**LCLAT1 (Lysocardiolipin acyltransferase 1), Canis lupus**

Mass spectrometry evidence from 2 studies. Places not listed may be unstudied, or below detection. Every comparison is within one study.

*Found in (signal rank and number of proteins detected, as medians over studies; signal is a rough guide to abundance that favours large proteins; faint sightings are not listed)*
- endothelial colony-forming cells	#2000 of 7200 (1 study)

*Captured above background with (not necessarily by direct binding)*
- claudin 1 pull-down vs GFP alone — anti-GFP pull-downs from MDCK-C7 cells expressing tagged human claudins or GFP — quantified only in Claudin 1 (n=4)
- claudin 18.1 pull-down vs GFP alone — anti-GFP pull-downs from MDCK-C7 cells expressing tagged human claudins or GFP — quantified only in Claudin 18.1 (n=4)
- claudin 18.2 pull-down vs GFP alone — anti-GFP pull-downs from MDCK-C7 cells expressing tagged human claudins or GFP — quantified only in Claudin 18.2 (n=4)
- claudin 2 pull-down vs GFP alone — anti-GFP pull-downs from MDCK-C7 cells expressing tagged human claudins or GFP — quantified only in Claudin 2 (n=4)